## Triton X-100-soluble membrane protein fraction of Escherichia coli K-12 MG1655 (rows 1–274 of 822)

E. coli K-12 MG1655 cells grown in LB to early stationary phase were sonicated, and membranes were pelleted by ultracentrifugation. After the Tris-soluble proteins were removed, the washed membrane pellet was extracted with the non-ionic detergent Triton X-100, which mainly solubilizes inner (cytoplasmic) membrane proteins.

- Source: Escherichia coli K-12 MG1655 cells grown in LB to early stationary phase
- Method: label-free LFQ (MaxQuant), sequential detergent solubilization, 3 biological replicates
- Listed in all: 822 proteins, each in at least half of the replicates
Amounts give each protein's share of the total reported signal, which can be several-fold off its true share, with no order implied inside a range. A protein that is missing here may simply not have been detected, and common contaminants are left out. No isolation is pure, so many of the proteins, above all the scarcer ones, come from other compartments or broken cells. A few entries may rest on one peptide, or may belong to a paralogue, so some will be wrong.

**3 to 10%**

| Gene | Protein id | Protein | Annotated in |
| --- | --- | --- | --- |
| atpD | P0ABB4 | ATP synthase subunit beta | cell inner membrane |
| frdA | P00363 | Fumarate reductase flavoprotein subunit | cell inner membrane |

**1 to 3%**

| Gene | Protein id | Protein name | Annotated in |
| --- | --- | --- | --- |
| atpA | P0ABB0 | ATP synthase subunit alpha | cell inner membrane |
| atpF | P0ABA0 | ATP synthase subunit b | cell inner membrane |
| cydA | P0ABJ9 | Cytochrome bd-I ubiquinol oxidase subunit 1 | cell inner membrane |
| dacC | P08506 | D-alanyl-D-alanine carboxypeptidase DacC | cell inner membrane |
| dps | P0ABT2 | DNA protection during starvation protein | cytoplasm and nucleoid |
| gatC | P69831 | PTS system galactitol-specific EIIC component | cell inner membrane |
| manX | P69797 | PTS system mannose-specific EIIAB component | cytoplasm and cell inner membrane |
| narG | P09152 | Respiratory nitrate reductase 1 alpha chain | cell membrane |
| nuoC | P33599 | NADH-quinone oxidoreductase subunit C/D | cytoplasm and cell inner membrane |
| ppiD | P0ADY1 | Periplasmic chaperone PpiD | cell inner membrane |
| rplJ | P0A7J3 | Large ribosomal subunit protein uL10 |  |
| rplL | P0A7K2 | Large ribosomal subunit protein bL12 |  |
| rpsJ | P0A7R5 | Small ribosomal subunit protein uS10 |  |
| sdhA | P0AC41 | Succinate dehydrogenase flavoprotein subunit | cell inner membrane |
| treB | P36672 | PTS system trehalose-specific EIIBC component | cell inner membrane |
| yqjD | P64581 | Uncharacterized protein YqjD | cell inner membrane |

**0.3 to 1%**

| Symbol | Accession | Protein | Annotated in |
| --- | --- | --- | --- |
| accA | P0ABD5 | Acetyl-coenzyme A carboxylase carboxyl transferase subunit alpha | cytoplasm |
| accD | P0A9Q5 | Acetyl-coenzyme A carboxylase carboxyl transferase subunit beta | cytoplasm |
| aceE | P0AFG8 | Pyruvate dehydrogenase E1 component |  |
| acrA | P0AE06 | Multidrug efflux pump subunit AcrA | cell inner membrane |
| adhE | P0A9Q7 | Bifunctional aldehyde-alcohol dehydrogenase AdhE |  |
| atpG | P0ABA6 | ATP synthase gamma chain | cell inner membrane |
| atpH | P0ABA4 | ATP synthase subunit delta | cell inner membrane |
| bamA | P0A940 | Outer membrane protein assembly factor BamA | cell outer membrane |
| bamC | P0A903 | Outer membrane protein assembly factor BamC | cell outer membrane |
| bamD | P0AC02 | Outer membrane protein assembly factor BamD | cell outer membrane |
| dacA | P0AEB2 | D-alanyl-D-alanine carboxypeptidase DacA | cell inner membrane |
| dcrB | P0AEE1 | Inner membrane lipoprotein DcrB | cell membrane |
| dmsA | P18775 | Dimethyl sulfoxide reductase DmsA | cell membrane |
| dnaK | P0A6Y8 | Chaperone protein DnaK | cytoplasm and cell inner membrane |
| dolP | P64596 | Outer membrane lipoprotein DolP | cell outer membrane |
| elaB | P0AEH5 | Protein ElaB | cell inner membrane |
| fdnG | P24183 | Formate dehydrogenase, nitrate-inducible, major subunit | periplasm |
| fdoG | P32176 | Formate dehydrogenase-O major subunit | periplasm |
| fdoH | P0AAJ5 | Formate dehydrogenase-O iron-sulfur subunit | cell membrane |
| frdB | P0AC47 | Fumarate reductase iron-sulfur subunit | cell inner membrane |
| ftsH | P0AAI3 | ATP-dependent zinc metalloprotease FtsH | cell inner membrane |
| gatY | P0C8J6 | D-tagatose-1,6-bisphosphate aldolase subunit GatY |  |
| glpD | P13035 | Aerobic glycerol-3-phosphate dehydrogenase | cytoplasm |
| glpT | P08194 | Glycerol-3-phosphate transporter | cell inner membrane |
| groEL | P0A6F5 | Chaperonin GroEL | cytoplasm |
| hemX | P09127 | Protein HemX | cell inner membrane |
| hybC | P0ACE0 | Hydrogenase-2 large chain | cell membrane |
| lldD | P33232 | L-lactate dehydrogenase | cell inner membrane |
| malK | P68187 | Maltose/maltodextrin import ATP-binding protein MalK | cell inner membrane |
| metQ | P28635 | D-methionine-binding lipoprotein MetQ | cell membrane |
| mtlA | P00550 | PTS system mannitol-specific EIICBA component | cell inner membrane |
| nagE | P09323 | PTS system N-acetylglucosamine-specific EIICBA component | cell inner membrane |
| narH | P11349 | Respiratory nitrate reductase 1 beta chain | cell membrane |
| ndh | P00393 | Type II NADH:quinone oxidoreductase | cell inner membrane |
| nuoB | P0AFC7 | NADH-quinone oxidoreductase subunit B | cell inner membrane |
| nuoF | P31979 | NADH-quinone oxidoreductase subunit F |  |
| nuoG | P33602 | NADH-quinone oxidoreductase subunit G | cytoplasm and cell inner membrane |
| ompW | P0A915 | Outer membrane protein W | cell outer membrane |
| osmE | P0ADB1 | Osmotically-inducible putative lipoprotein OsmE | cell inner membrane |
| pntA | P07001 | NAD(P) transhydrogenase subunit alpha | cell inner membrane |
| ptsG | P69786 | PTS system glucose-specific EIICB component | cell inner membrane |
| rplE | P62399 | Large ribosomal subunit protein uL5 |  |
| rplV | P61175 | Large ribosomal subunit protein uL22 |  |
| rpsB | P0A7V0 | Small ribosomal subunit protein uS2 |  |
| sdhB | P07014 | Succinate dehydrogenase iron-sulfur subunit | cell inner membrane |
| secD | P0AG90 | Protein translocase subunit SecD | cell inner membrane |
| tig | P0A850 | Trigger factor | cytoplasm |
| tnaA | P0A853 | Tryptophanase | cytoplasm |
| tufA/tufB | P0CE47 | Elongation factor Tu 1 | cytoplasm and cell inner membrane |
| wbbI | P37749 | Beta-1,6-galactofuranosyltransferase WbbI | cytoplasm |
| yajG | P0ADA5 | Uncharacterized lipoprotein YajG | cell membrane |
| ybjP | P75818 | Uncharacterized lipoprotein YbjP | cell membrane |
| ydgA | P77804 | Protein YdgA | cell inner membrane |
| ygaM | P0ADQ7 | Uncharacterized protein YgaM | cell inner membrane |
| yhiI | P37626 | Uncharacterized protein YhiI |  |
| yibN | P0AG27 | Uncharacterized protein YibN |  |
| yidC | P25714 | Membrane protein insertase YidC | cell inner membrane |

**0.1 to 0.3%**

| Symbol | Protein id | Protein name | Annotated in |
| --- | --- | --- | --- |
| aas | P31119 | Bifunctional protein Aas | cell inner membrane |
| aceF | P06959 | Dihydrolipoyllysine-residue acetyltransferase component of pyruvate dehydrogenase complex |  |
| acrB | P31224 | Multidrug efflux pump subunit AcrB | cell inner membrane |
| ansB | P00805 | L-asparaginase 2 | periplasm |
| atpC | P0A6E6 | ATP synthase epsilon chain | cell inner membrane |
| bamB | P77774 | Outer membrane protein assembly factor BamB | cell outer membrane |
| blc | P0A901 | Outer membrane lipoprotein Blc | cell outer membrane |
| btsT | P39396 | Pyruvate/proton symporter BtsT | cell inner membrane |
| copA | Q59385 | Copper-exporting P-type ATPase | cell inner membrane and cytoplasm |
| cydB | P0ABK2 | Cytochrome bd-I ubiquinol oxidase subunit 2 | cell inner membrane |
| cyoA | P0ABJ1 | Cytochrome bo(3) ubiquinol oxidase subunit 2 | cell inner membrane |
| dadA | P0A6J5 | D-amino acid dehydrogenase | cell inner membrane |
| damX | P11557 | Cell division protein DamX | cell inner membrane |
| dcuA | P0ABN5 | C4-dicarboxylate transporter DcuA | cell inner membrane |
| dcuB | P0ABN9 | Anaerobic C4-dicarboxylate transporter DcuB | cell inner membrane |
| degP | P0C0V0 | Periplasmic serine endoprotease DegP | cell inner membrane |
| dld | P06149 | Quinone-dependent D-lactate dehydrogenase | cell inner membrane |
| dmsB | P18776 | Anaerobic dimethyl sulfoxide reductase chain B |  |
| eno | P0A6P9 | Enolase | cytoplasm and cytoskeleton |
| fdnH | P0AAJ3 | Formate dehydrogenase, nitrate-inducible, iron-sulfur subunit | cell inner membrane |
| ffh | P0AGD7 | Signal recognition particle protein | cytoplasm |
| fruA | P20966 | PTS system fructose-specific EIIB'BC component | cell inner membrane |
| fruB | P69811 | Multiphosphoryl transfer protein | cytoplasm |
| ftsZ | P0A9A6 | Cell division protein FtsZ | cytoplasm |
| fusA | P0A6M8 | Elongation factor G | cytoplasm |
| gadA | P69908 | Glutamate decarboxylase alpha |  |
| gatZ | P0C8J8 | D-tagatose-1,6-bisphosphate aldolase subunit GatZ |  |
| gcd | P15877 | Quinoprotein glucose dehydrogenase | cell inner membrane |
| glpC | P0A996 | Anaerobic glycerol-3-phosphate dehydrogenase subunit C | cell inner membrane |
| glpF | P0AER0 | Glycerol uptake facilitator protein | cell inner membrane |
| glpK | P0A6F3 | Glycerol kinase |  |
| gntT | P39835 | High-affinity gluconate transporter | cell inner membrane |
| grcA | P68066 | Autonomous glycyl radical cofactor |  |
| hemY | P0ACB7 | Protein HemY | cell inner membrane |
| hflC | P0ABC3 | Modulator of FtsH protease HflC | cell inner membrane |
| hflK | P0ABC7 | Modulator of FtsH protease HflK | cell inner membrane |
| hybA | P0AAJ8 | Hydrogenase-2 operon protein HybA | periplasm |
| hybO | P69741 | Hydrogenase-2 small chain | cell membrane and periplasm |
| lepB | P00803 | Signal peptidase I | cell inner membrane |
| lolB | P61320 | Outer-membrane lipoprotein LolB | cell outer membrane |
| lpdA | P0A9P0 | Dihydrolipoyl dehydrogenase | cytoplasm and cell inner membrane |
| lpoA | P45464 | Penicillin-binding protein activator LpoA | cell outer membrane |
| lpoB | P0AB38 | Penicillin-binding protein activator LpoB | cell outer membrane |
| lptB | P0A9V1 | Lipopolysaccharide export system ATP-binding protein LptB | cytoplasm and cell inner membrane |
| lptD | P31554 | LPS-assembly protein LptD | cell outer membrane |
| manZ | P69805 | PTS system mannose-specific EIID component | cell inner membrane |
| mdoH | P62517 | Glucans biosynthesis glucosyltransferase H | cell inner membrane |
| mdtE | P37636 | Multidrug resistance protein MdtE | cell inner membrane |
| mdtF | P37637 | Multidrug resistance protein MdtF | cell inner membrane |
| mgtA | P0ABB8 | Magnesium-transporting ATPase, P-type 1 | cell inner membrane |
| minD | P0AEZ3 | Septum site-determining protein MinD | cell inner membrane |
| mlaD | P64604 | Intermembrane phospholipid transport system binding protein MlaD | cell inner membrane |
| mreB | P0A9X4 | Cell shape-determining protein MreB | cytoplasm |
| msbA | P60752 | ATP-dependent lipid A-core flippase | cell inner membrane |
| mscL | P0A742 | Large-conductance mechanosensitive channel | cell inner membrane |
| mscS | P0C0S1 | Small-conductance mechanosensitive channel | cell inner membrane |
| murG | P17443 | UDP-N-acetylglucosamine--N-acetylmuramyl-(pentapeptide) pyrophosphoryl-undecaprenol N-acetylglucosamine transferase | cell inner membrane |
| nlpD | P0ADA3 | Murein hydrolase activator NlpD | cell inner membrane |
| nuoI | P0AFD6 | NADH-quinone oxidoreductase subunit I | cell inner membrane |
| oppA | P23843 | Periplasmic oligopeptide-binding protein OppA | periplasm |
| oppB | P0AFH2 | Oligopeptide transport system permease protein OppB | cell inner membrane |
| oppD | P76027 | Oligopeptide transport ATP-binding protein OppD | cell inner membrane |
| oppF | P77737 | Oligopeptide transport ATP-binding protein OppF | cell inner membrane |
| pflB | P09373 | Formate acetyltransferase 1 | cytoplasm |
| plsB | P0A7A7 | Glycerol-3-phosphate acyltransferase | cell inner membrane |
| pnp | P05055 | Polyribonucleotide nucleotidyltransferase | cytoplasm |
| pntB | P0AB67 | NAD(P) transhydrogenase subunit beta | cell inner membrane |
| potA | P69874 | Spermidine/putrescine import ATP-binding protein PotA | cell inner membrane |
| proP | P0C0L7 | Proline/betaine transporter | cell inner membrane |
| proV | P14175 | Glycine betaine/proline betaine transport system ATP-binding protein ProV | cell inner membrane |
| psd | P0A8K1 | Phosphatidylserine decarboxylase proenzyme | cell membrane |
| putA | P09546 | Bifunctional protein PutA |  |
| pyrD | P0A7E1 | Dihydroorotate dehydrogenase (quinone) | cell membrane |
| recA | P0A7G6 | Protein RecA | cytoplasm |
| rne | P21513 | Ribonuclease E | cytoplasm and cell inner membrane |
| rodZ | P27434 | Cytoskeleton protein RodZ | cell inner membrane |
| rplA | P0A7L0 | Large ribosomal subunit protein uL1 |  |
| rplF | P0AG55 | Large ribosomal subunit protein uL6 |  |
| rplK | P0A7J7 | Large ribosomal subunit protein uL11 |  |
| rplN | P0ADY3 | Large ribosomal subunit protein uL14 |  |
| rplR | P0C018 | Large ribosomal subunit protein uL18 |  |
| rplS | P0A7K6 | Large ribosomal subunit protein bL19 |  |
| rplU | P0AG48 | Large ribosomal subunit protein bL21 |  |
| rplX | P60624 | Large ribosomal subunit protein uL24 |  |
| rpmD | P0AG51 | Large ribosomal subunit protein uL30 |  |
| rpsC | P0A7V3 | Small ribosomal subunit protein uS3 |  |
| rpsE | P0A7W1 | Small ribosomal subunit protein uS5 |  |
| rpsT | P0A7U7 | Small ribosomal subunit protein bS20 |  |
| rpsU | P68679 | Small ribosomal subunit protein bS21 |  |
| secA | P10408 | Protein translocase subunit SecA | cell inner membrane and cytoplasm |
| secY | P0AGA2 | Protein translocase subunit SecY | cell inner membrane |
| skp | P0AEU7 | Chaperone protein Skp | periplasm |
| slp | P37194 | Outer membrane protein Slp | cell outer membrane |
| srlE | P56580 | PTS system glucitol/sorbitol-specific EIIB component | cell inner membrane |
| tatA | P69428 | Sec-independent protein translocase protein TatA | cell inner membrane |
| tatB | P69425 | Sec-independent protein translocase protein TatB | cell inner membrane |
| tolB | P0A855 | Tol-Pal system protein TolB | periplasm |
| tolC | P02930 | Outer membrane protein TolC | cell outer membrane |
| uspG | P39177 | Universal stress protein UP12 |  |
| wbbK | P37751 | Putative glycosyltransferase WbbK | cell inner membrane |
| wzzB | P76372 | Chain length determinant protein | cell inner membrane |
| yajC | P0ADZ7 | Sec translocon accessory complex subunit YajC | cell inner membrane |
| ybaL | P39830 | Putative cation/proton antiporter YbaL | cell inner membrane |
| ybhG | P75777 | UPF0194 membrane protein YbhG | periplasm |
| ydcL | P64451 | Uncharacterized lipoprotein YdcL | cell membrane |
| ydgH | P76177 | Protein YdgH |  |
| ydjY | P76220 | Uncharacterized protein YdjY |  |
| yedD | P31063 | Uncharacterized lipoprotein YedD | cell membrane |
| yfdH | P77293 | Prophage bactoprenol glucosyl transferase homolog | cell inner membrane |
| yfhM | P76578 | Alpha-2-macroglobulin | cell inner membrane |
| ygiM | P0ADT8 | Uncharacterized protein YgiM | membrane |
| ygiW | P0ADU5 | Protein YgiW | periplasm |
| yhjG | P37645 | AsmA family protein YhjG | cell inner membrane |
| yiaF | P0ADK0 | Uncharacterized protein YiaF |  |
| yicH | P31433 | AsmA family protein YicH | cell inner membrane |
| ynfF | P77783 | Probable dimethyl sulfoxide reductase chain YnfF | cell membrane |
| ynfG | P0AAJ1 | Probable anaerobic dimethyl sulfoxide reductase chain YnfG |  |
| zapG | P0ADW3 | Z-ring associated protein G | cell inner membrane |
| zntA | P37617 | Zinc/cadmium/lead-transporting P-type ATPase | cell inner membrane |

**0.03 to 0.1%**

| Gene | Accession | Description | Annotated in |
| --- | --- | --- | --- |
| actP | P32705 | Cation/acetate symporter ActP | cell inner membrane |
| bfr | P0ABD3 | Bacterioferritin |  |
| ccp | P37197 | Cytochrome c peroxidase Ccp | cell inner membrane |
| cdh | P06282 | CDP-diacylglycerol pyrophosphatase | cell inner membrane |
| clpA | P0ABH9 | ATP-dependent Clp protease ATP-binding subunit ClpA |  |
| clpX | P0A6H1 | ATP-dependent Clp protease ATP-binding subunit ClpX |  |
| crr | P69783 | PTS system glucose-specific EIIA component | cytoplasm |
| cstA | P15078 | Peptide transporter CstA | cell inner membrane |
| cyoB | P0ABI8 | Cytochrome bo(3) ubiquinol oxidase subunit 1 | cell inner membrane |
| dctA | P0A830 | Aerobic C4-dicarboxylate transport protein | cell inner membrane |
| degQ | P39099 | Periplasmic pH-dependent serine endoprotease DegQ | periplasm |
| dhaL | P76014 | PEP-dependent dihydroxyacetone kinase, ADP-binding subunit DhaL | cytoplasm |
| dxs | P77488 | 1-deoxy-D-xylulose-5-phosphate synthase |  |
| emrA | P27303 | Multidrug export protein EmrA | cell inner membrane |
| eptC | P0CB39 | Phosphoethanolamine transferase EptC | cell inner membrane |
| fadL | P10384 | Long-chain fatty acid transport protein | cell outer membrane |
| fecA | P13036 | Fe(3+) dicitrate transport protein FecA | cell outer membrane |
| fkpA | P45523 | FKBP-type peptidyl-prolyl cis-trans isomerase FkpA | periplasm |
| frdC | P0A8Q0 | Fumarate reductase subunit C | cell inner membrane |
| ftsY | P10121 | Signal recognition particle receptor FtsY | cell inner membrane and cytoplasm |
| gadC | P63235 | Glutamate/gamma-aminobutyrate antiporter | cell inner membrane |
| gapA | P0A9B2 | Glyceraldehyde-3-phosphate dehydrogenase A | cytoplasm |
| glnQ | P10346 | Glutamine transport ATP-binding protein GlnQ | cell inner membrane |
| glpQ | P09394 | Glycerophosphodiester phosphodiesterase, periplasmic | periplasm |
| glyS | P00961 | Glycine--tRNA ligase beta subunit | cytoplasm |
| hsdM | P08957 | Type I restriction enzyme EcoKI methylase subunit |  |
| hslU | P0A6H5 | ATP-dependent protease ATPase subunit HslU | cytoplasm |
| htpX | P23894 | Protease HtpX | cell inner membrane |
| hyaB | P0ACD8 | Hydrogenase-1 large chain | cell membrane |
| infB | P0A705 | Translation initiation factor IF-2 | cytoplasm |
| loiP | P25894 | Metalloprotease LoiP | cell outer membrane |
| lptE | P0ADC1 | LPS-assembly lipoprotein LptE | cell outer membrane |
| malE | P0AEX9 | Maltose/maltodextrin-binding periplasmic protein | periplasm |
| malF | P02916 | Maltose/maltodextrin transport system permease protein MalF | cell inner membrane |
| mipA | P0A908 | MltA-interacting protein | cell outer membrane |
| mrcA | P02918 | Penicillin-binding protein 1A | cell inner membrane |
| nhaB | P0AFA7 | Na(+)/H(+) antiporter NhaB | cell inner membrane |
| nlpE | P40710 | Lipoprotein NlpE | cell outer membrane |
| nuoA | P0AFC3 | NADH-quinone oxidoreductase subunit A | cell inner membrane |
| nuoE | P0AFD1 | NADH-quinone oxidoreductase subunit E |  |
| oppC | P0AFH6 | Oligopeptide transport system permease protein OppC | cell inner membrane |
| pal | P0A912 | Peptidoglycan-associated lipoprotein | cell outer membrane |
| pitA | P0AFJ7 | Low-affinity inorganic phosphate transporter PitA | cell inner membrane |
| rlpA | P10100 | Endolytic peptidoglycan transglycosylase RlpA | cell membrane |
| rplC | P60438 | Large ribosomal subunit protein uL3 |  |
| rplD | P60723 | Large ribosomal subunit protein uL4 |  |
| rplI | P0A7R1 | Large ribosomal subunit protein bL9 |  |
| rplM | P0AA10 | Large ribosomal subunit protein uL13 |  |
| rplO | P02413 | Large ribosomal subunit protein uL15 |  |
| rpmA | P0A7L8 | Large ribosomal subunit protein bL27 |  |
| rpsG | P02359 | Small ribosomal subunit protein uS7 |  |
| rpsI | P0A7X3 | Small ribosomal subunit protein uS9 |  |
| rpsO | P0ADZ4 | Small ribosomal subunit protein uS15 |  |
| rpsP | P0A7T3 | Small ribosomal subunit protein bS16 |  |
| rpsS | P0A7U3 | Small ribosomal subunit protein uS19 |  |
| rseP | P0AEH1 | Regulator of sigma-E protease RseP | cell inner membrane |
| secB | P0AG86 | Protein-export protein SecB | cytoplasm |
| secF | P0AG93 | Protein translocase subunit SecF | cell inner membrane |
| secG | P0AG99 | Protein-export membrane protein SecG | cell inner membrane |
| sppA | P08395 | Protease 4 | cell inner membrane |
| surA | P0ABZ6 | Chaperone SurA | periplasm |
| tdcB | P0AGF6 | L-threonine dehydratase catabolic TdcB |  |
| tdcC | P0AAD8 | Threonine/serine transporter TdcC | cell inner membrane |
| tsf | P0A6P1 | Elongation factor Ts | cytoplasm |
| ubiK | Q46868 | Ubiquinone biosynthesis accessory factor UbiK | cytoplasm |
| uspF | P37903 | Universal stress protein F |  |
| wbbJ | P37750 | Putative lipopolysaccharide biosynthesis O-acetyl transferase WbbJ |  |
| wecG | P27836 | UDP-N-acetyl-D-mannosaminuronic acid transferase |  |
| yagU | P0AAA1 | Inner membrane protein YagU | cell inner membrane |
| ybhC | P46130 | Putative acyl-CoA thioester hydrolase YbhC | cell outer membrane |
| yceB | P0AB26 | Uncharacterized lipoprotein YceB | cell membrane |
| ydiJ | P77748 | D-2-hydroxyglutarate dehydrogenase |  |
| yfeY | P76537 | Uncharacterized protein YfeY |  |
| yfgM | P76576 | Ancillary SecYEG translocon subunit | cell inner membrane |
| yggE | P0ADS6 | Uncharacterized protein YggE |  |
| ygiB | P0ADT2 | UPF0441 protein YgiB |  |
| yjeI | P0AF70 | Uncharacterized protein YjeI |  |
| ynfE | P77374 | Putative dimethyl sulfoxide reductase chain YnfE | cell membrane |
| yqjE | P64585 | Inner membrane protein YqjE | cell inner membrane |
| zipA | P77173 | Cell division protein ZipA | cell inner membrane |

Respiratory chain and energy-coupling complexes dominate: ATP synthase, fumarate reductase, succinate dehydrogenase, nitrate reductase, NADH dehydrogenase and cytochrome bd oxidase, together with several sugar-specific PTS transporters. Ribosomal proteins, elongation factor Tu and other soluble proteins are also present, so this is a membrane-enriched extract rather than pure membrane.